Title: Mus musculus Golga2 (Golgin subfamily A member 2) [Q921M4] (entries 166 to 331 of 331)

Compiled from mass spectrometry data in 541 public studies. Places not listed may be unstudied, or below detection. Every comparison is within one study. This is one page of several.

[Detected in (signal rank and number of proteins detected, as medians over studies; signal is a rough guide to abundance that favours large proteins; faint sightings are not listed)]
prostate; no. 1700 of 3100 (2 studies, 1600 to 1800)
bone marrow-derived dendritic cells; no. 1700 of 2900 (2 studies, 1100 to 2200)
Hoxb8-derived neutrophils; no. 1900 of 3900 (1 study)
natural killer cells; no. 2100 of 4600 (1 study)
Hoxb8 progenitor cells; no. 2200 of 4800 (1 study)
small intestine; no. 2400 of 6000 (2 studies, 2100 to 2700)
cortical cultures; no. 2100 of 4200 (1 study)
colon; no. 2000 of 3900 (9 studies, middle half 1900 to 2300)
visceral adipose tissue; no. 2500 of 6300 (2 studies, 2400 to 2700)
3T3-L1 adipocytes; no. 1700 of 3000 (1 study)
immortalized bone marrow-derived macrophages; no. 2000 of 3900 (4 studies, 2000 to 2900)
spinal cord macrophages; no. 3000 of 8400 (1 study)
forepaw; no. 1900 of 3500 (1 study)
reprogrammed hepatocytes; no. 2000 of 3800 (1 study)
abscess interface (Mus musculus with Staphylococcus aureus); no. 1500 of 2200 (1 study)
cecum; no. 2100 of 4200 (1 study)
left ventricle; no. 2300 of 4800 (2 studies, 1800 to 2700)
neocortex; no. 2400 of 5100 (1 study)
leukemia stem cells; no. 2600 of 6100 (2 studies, 1700 to 3400)
Hoxb8-derived macrophages; no. 2200 of 4300 (1 study)
hematopoietic progenitor cells; no. 2700 of 6600 (1 study)
retina; no. 2200 of 4500 (9 studies, middle half 1700 to 3000)
brain endothelial cells; no. 2200 of 4300 (4 studies, 1700 to 2400)
cytotoxic T cells; no. 2700 of 6600 (5 studies, 1700 to 3200)
heart; no. 2200 of 4300 (18 studies, middle half 1500 to 2500)
intestinal organoids; no. 2500 of 5300 (2 studies, 1600 to 3300)
astrocytes; no. 2800 of 6800 (2 studies, 1700 to 3900)
lung neutrophils; no. 2200 of 4200 (1 study)
brain; no. 2600 of 6000 (22 studies, middle half 2100 to 3100)
reticulocytes; no. 1700 of 2500 (1 study)
CD4+ T cells; no. 2900 of 7100 (7 studies, 1900 to 4100)
cardiac outflow tract; no. 2700 of 6200 (1 study)
cerebellum; no. 2700 of 6300 (6 studies, 1700 to 3500)
aorta; no. 2400 of 4800 (1 study)
C2C12 myotubes; no. 2100 of 3800 (3 studies, 870 to 2100)
spleen; no. 2800 of 6600 (11 studies, middle half 1400 to 3100)
bone marrow; no. 3000 of 7600 (2 studies, 2700 to 3300)
skeletal muscle; no. 2200 of 3800 (5 studies, 1900 to 2900)
muscle-tendon junction; no. 2000 of 3400 (1 study)
femur; no. 2800 of 6200 (1 study)
thymus; no. 3100 of 7800 (3 studies, 1400 to 3800)
RAW264.7 cells; no. 2500 of 4900 (3 studies, 410 to 2700)
CGR8 cells; no. 2700 of 6000 (1 study)
BMA3.1A7 cells; no. 2700 of 5500 (1 study)
right ventricle; no. 2500 of 4900 (2 studies, 2100 to 2900)
Pfa1 cells; no. 2300 of 4100 (1 study)
CD8+ T cells; no. 3000 of 6700 (12 studies, middle half 2300 to 3200)
hippocampal neurons; no. 3100 of 7300 (2 studies, 2400 to 3800)
hippocampus; no. 2800 of 5700 (16 studies, middle half 2300 to 3300)
striatum; no. 3100 of 7200 (4 studies, 2000 to 4100)
gonadal white adipocytes; no. 3200 of 7600 (1 study)
embryonic stem cells; no. 2600 of 5100 (20 studies, middle half 2200 to 3100)
head; no. 2800 of 5800 (1 study)
T cells; no. 3000 of 6800 (2 studies, 2500 to 3600)
immortalized macrophages; no. 2200 of 3400 (2 studies, 1100 to 3200)
epididymal white adipose tissue; no. 2800 of 5500 (4 studies, 1900 to 3700)
primary neurons; no. 3600 of 9200 (1 study)
lineage-negative bone marrow cells; no. 2400 of 4000 (1 study)
peritoneal macrophages; no. 3100 of 6800 (1 study)
GT1-7 cells; no. 2300 of 3700 (1 study)
bone marrow monocytes; no. 2400 of 4100 (1 study)
CLU177 cells; no. 2400 of 4100 (1 study)
sperm; no. 2600 of 4600 (2 studies, 2400 to 2800)
γδT17 cells; no. 3000 of 6100 (1 study)
preosteoclasts; no. 2900 of 5600 (1 study)
splenic red pulp macrophages; no. 3100 of 6400 (1 study)
pelvis; no. 3000 of 6100 (1 study)
forearm bone; no. 3200 of 6400 (1 study)
thoracic aorta; no. 3600 of 7900 (1 study)
kidney glomerulus; no. 3700 of 8800 (1 study)
soleus muscle; no. 2800 of 5000 (3 studies, 1700 to 3300)
LM3 cells; no. 3100 of 5800 (1 study)
preCFU-E bone marrow progenitors; no. 2700 of 4400 (1 study)
J774A.1 cells; no. 3100 of 5900 (1 study)
AML12 cells; no. 3100 of 5600 (2 studies, 2400 to 3700)
embryo; no. 3000 of 5400 (2 studies, 2700 to 3400)
brown adipose tissue; no. 2800 of 4700 (8 studies, middle half 1900 to 2900)
MEF cells; no. 3000 of 5100 (1 study)
prefrontal cortex; no. 3100 of 5600 (4 studies, 2600 to 3400)
neural progenitor cells; no. 2800 of 4600 (2 studies, 1600 to 4000)
olfactory bulb; no. 2500 of 3600 (3 studies, 1800 to 3500)
alveolar macrophages; no. 2700 of 4000 (1 study)
activated splenocytes; no. 3100 of 5000 (1 study)
marginal zone B cells; no. 3100 of 4900 (1 study)
splenic marginal zone B cells; no. 3100 of 4900 (1 study)
cultured hippocampal neurons; no. 3000 of 4400 (1 study)
nucleus accumbens; no. 3300 of 5400 (1 study)
colon (Mus musculus with Citrobacter rodentium); no. 3100 of 4700 (1 study)
subcutaneous white adipose tissue; no. 3700 of 6100 (3 studies, 2300 to 4000)
hypothalamus; no. 4000 of 7100 (3 studies, 3600 to 4300)
adipose tissue; no. 4000 of 6500 (1 study)
mammary xenograft tumor (Homo sapiens with Mus musculus); no. 4800 of 8100 (1 study)
pluripotent stem cells; no. 4600 of 7000 (1 study)
hippocampal graft (Homo sapiens with Mus musculus); no. 5000 of 7600 (1 study)

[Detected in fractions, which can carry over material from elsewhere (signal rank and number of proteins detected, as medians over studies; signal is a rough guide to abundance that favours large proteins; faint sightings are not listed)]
Engelbreth-Holm-Swarm sarcoma, extracellular matrix; no. 290 of 1600 (1 study)
liver, extracellular matrix; no. 380 of 2800 (1 study)
primary myoblasts, cytoplasm; no. 480 of 3800 (1 study)
brown adipocytes, mitochondria; no. 590 of 3200 (1 study)
C2C12 cells, nucleus; no. 840 of 5800 (1 study)
bone marrow-derived dendritic cells, phagosomes; no. 560 of 2300 (1 study)
pancreas, soluble fraction; no. 810 of 4000 (1 study)
embryonic fibroblasts, membranes; no. 810 of 3700 (1 study)
heart, membranes; no. 950 of 4900 (1 study)
GT1-7 cells, mitochondria; no. 870 of 3400 (1 study)
embryonic stem cells, nucleus; no. 1600 of 6700 (1 study)
heart left ventricle, soluble fraction; no. 1500 of 5500 (1 study)
C2C12 cells, cytoplasm; no. 1700 of 6900 (1 study)
liver, cytoplasm; no. 1700 of 6600 (1 study)
small intestinal epithelial cells, membranes; no. 1700 of 6400 (1 study)
liver, nuclear extract; no. 1900 of 6500 (1 study)
bone marrow, membranes; no. 2400 of 8900 (1 study)

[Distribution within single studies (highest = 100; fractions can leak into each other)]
microglia 100, cultured microglia 43, BV-2 cells 21
kidney 100, liver 94, large intestine 91, stomach 70, down to spleen 40
paw skin 100, sciatic nerve 68, dorsal root ganglion 43, dorsal spinal cord 14
fractions of neural stem cells: nucleus 100, whole 60, cytosol 44

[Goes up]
mouse embryonic fibroblasts and early iPSC colonies during reprogramming with Yamanaka factors | CYLD-deficient vs wild-type, day 3 of reprogramming | 1.6× (n=3)
inguinal white adipose tissue of adult male C57BL/6J mice | high-fat diet-induced obesity vs chow-fed control | 2.2× (n=5)
mitochondria isolated from liver of adult C3H/HeJ mice | DEN-induced tumor vs saline-treated liver | 6× (n=8)
mitochondria isolated from liver of adult C3H/HeJ mice | DEN-induced tumor vs nontumor tissue of DEN-treated mice | 4.1× (n=9)
liver of BALB/c nude mice | SEKI melanoma xenograft cachexia vs tumour-free controls, females | 1.3× (n=2)
mouse embryonic fibroblast (MEF) cells | osmotic stress (sucrose 450 mosm/L, 24 h) vs control medium, both mock transfected | 1.6× (n=5)
oocytes isolated from mouse ovaries | postnatal day 5 vs day 2 | 1.9× (n=6)
primary myoblasts isolated from mouse gastrocnemius muscle and expanded in culture | ERK inhibitor (24 h) vs DMSO | 1.6× (n=3)
sorted blood reticulocytes of mice | Ypel5 conditional knockout vs wild type | 1.9× (n=3)
sorted blood reticulocytes of mice | Ube2h conditional knockout (Vav1-Cre) vs wild type | 2.6× (n=3)
sorted blood reticulocytes of mice | Maea conditional knockout (Vav1-Cre) vs wild type | 2.5× (n=2)
superior mesenteric artery of 14-week-old mice | smooth muscle-specific LRP1 knockout vs wild type | quantified only in LRP1 knockout (n=4)
testes of adult mice | Mov10l1 conditional knockout vs littermate control | 1.6× (n=5)

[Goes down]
primary B cells from mouse lymph nodes | MYCi361 vs untreated, both activated | 1.7× (n=3)
blastocysts from C57BL/6J female x PWK/PhJ male mice, cultured in vitro from 8-cell embryos vs full-grown oocytes of C57BL/6J female mice | blastocyst vs full-grown oocyte | 1.7× (n=2)
membrane fraction of bone marrow cells from INR leukemic mice co-cultured with bone marrow endothelial cells | Compound 27 Elovl1 inhibitor (7 days) vs vehicle | 2.8× (n=3)
C2C12 mouse myotubes | sorafenib vs DMSO | 1.6× (n=3)
anti-CD3-activated CD8 T cells from spleens of OT-I/Cas9 mice, expanded in culture | AGN192403 vs vehicle | 3.1× (n=3)
anti-CD3-activated CD8 T cells from spleens of OT-I/Cas9 mice, expanded in culture | Tmed10 knockout vs non-targeting control sgRNA | 2.6× (n=6)
decellularized extracellular matrix of colon from mice | DSS colitis day 80 vs healthy | 1.7× (n=5)
primary cortical neurons cultured from E16.5 C57BL/6 mouse embryos | NMDA-induced chemical LTD vs untreated | 1.3× (n=4)
mouse E14Tg2a embryonic stem cells | epiblast-like stem cells (72 h) vs 2iL ground state | 1.7× (n=3)
mouse E14Tg2a embryonic stem cells | 2iL to serum/LIF for 3 days vs 2iL | 1.5× (n=3)
mouse NIH-3T3 fibroblasts | valinomycin vs vehicle | 1.6× (n=3)
mouse NIH-3T3 fibroblasts | valinomycin with oleic acid vs valinomycin alone | quantified only in Valinomycin (n=3)
pancreas of mice | cerulein-induced acute pancreatitis vs sham | 1.6× (n=6)
primary hepatocytes isolated from liver of adult male C57BL/6NTac mice and 2D-cultured vs liver of adult male C57BL/6NTac mice | 24 h 2D culture of primary hepatocytes vs whole liver | 3.4× (n=8)
sciatic nerve of C57BL/6J mice | 14-week-old vs 4-week-old females | 1.7× (n=3)

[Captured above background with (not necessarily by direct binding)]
streptavidin pull-downs of biotinylated proteins from cortex of adult mice with astrocyte-specific AAV expression | astrocyte TurboID pull-down vs tdTomato control pull-down, both PBS-injected | 2.4× (n=3)
lysosome immunoprecipitates from liver of adult mice | LysoTag (L+) lysosome IP vs control (L-) IP | 47× (n=3)
Cplx4 peptide affinity purifications from detergent extracts of adult mouse retina | wild-type Cplx4 peptide pull-down vs SNARE-binding-deficient mutant Cplx4 peptide pull-down | 3.6× (n=6, technical repeats)

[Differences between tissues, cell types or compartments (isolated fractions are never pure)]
Mus musculus | isolated brain endothelial cells vs full brain tissue | 2× higher (n=4)
Mus musculus | secretory progenitors and deep crypt secretory cells vs stem cells | 1.9× higher (n=3)
Mus musculus | distal vs proximal colon epithelium | 3.6× lower (n=4)
Mus musculus | dorsal spinal cord vs dorsal root ganglia | 3.1× lower (n=6)
laser-capture microdissected regions of mouse small intestine | crypt region (Paneth cell-enriched) vs smooth muscle | 4.9× higher (n=3)
Mus musculus | kidney vs brain | 1.3× higher (n=2)
Mus musculus | liver vs brain | 1.6× higher (n=2)
mouse neural stem cells | nucleus vs whole cell input | 1.6× higher (n=4)
mouse neural stem cells | nucleus vs cytosol | 2.2× higher (n=4)
Mus musculus | sorted mast cells vs total peritoneal exudate cells | 1.8× higher (n=6)
Mus musculus | podocytes vs endothelial cells | 1.8× higher (n=5)
heart tissue of mice | right atrium vs right ventricle | 1.6× higher (n=3)
Mus musculus | epithelial cell-enriched fraction vs whole jejunum tissue | 1.9× higher (n=9)

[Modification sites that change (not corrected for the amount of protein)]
S123 phosphorylation (Q921M4): mouse 3T3-L1 adipocytes differentiated in culture | dexamethasone vs untreated, both insulin-stimulated | 4.7× higher (n=4)
S123 phosphorylation (Q921M4): mouse 3T3-L1 adipocytes differentiated in culture | antimycin A vs untreated, both insulin-stimulated | 19× higher (n=4)
S123 phosphorylation (Q921M4): mouse 3T3-L1 adipocytes differentiated in culture | antimycin A vs untreated, both unstimulated | 8.4× higher (n=4)
S764 phosphorylation (Q921M4): isolated pancreatic islets of mice | norepinephrine (30 min) vs untreated | 1.4× lower (n=3)
S789 phosphorylation (Q921M4): mouse 3T3-L1 adipocytes differentiated in culture | TNF vs untreated, both insulin-stimulated | 2.8× higher (n=4)
S789 phosphorylation (Q921M4): mouse NIH3T3 cell clones stably expressing human Erk1 | day 3 vs day 1 after plating, wild-type Erk1 | 4× lower (n=3)
S791 phosphorylation (Q921M4): mouse 3T3-L1 adipocytes differentiated in culture | dexamethasone vs untreated, both unstimulated | 3.1× higher (n=4)